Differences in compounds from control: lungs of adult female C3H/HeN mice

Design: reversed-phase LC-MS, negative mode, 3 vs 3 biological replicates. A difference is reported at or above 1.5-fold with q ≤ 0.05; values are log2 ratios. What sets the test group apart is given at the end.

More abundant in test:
Name,Log2 ratio,Replicates agreeing
CTP,+1.7,3/3
UTP,+1.5,3/3
Creatinine,+1.0,3/3
Pantothenic acid,+0.9,3/3

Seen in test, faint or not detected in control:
Molecule,Replicates detected
Phosphocreatine,3/3

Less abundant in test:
Name,Log2 ratio,Replicates agreeing
GMP,-1.6,3/3
N-Acetylaspartic acid,-1.4,3/3
Cysteinesulfinic acid,-1.2,3/3
Xanthine,-1.2,3/3
N-Acetylneuraminic acid,-1.0,3/3
3-Phosphoglyceric acid,-0.8,3/3

What differed: hyperoxia (>95% O2) vs room air, saline-treated. Adult female C3H/HeN mice were injected with saline and then breathed either more than 95% oxygen or room air for several days, before the onset of overt oxygen toxicity. Prolonged hyperoxia generates excess reactive oxygen species in the lung and causes oxidative and inflammatory injury. Lung metabolites were measured by reversed-phase LC-MS in negative ion mode and assigned by accurate mass.

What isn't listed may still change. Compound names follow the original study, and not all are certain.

The pyrimidine nucleotides CTP and UTP are higher in hyperoxic lungs, as is creatinine, and phosphocreatine was detected only in hyperoxic lungs. Lower levels of cysteinesulfinic acid, an intermediate of cysteine oxidation to taurine, and of the purine breakdown product xanthine, GMP and N-acetylaspartic acid are also seen.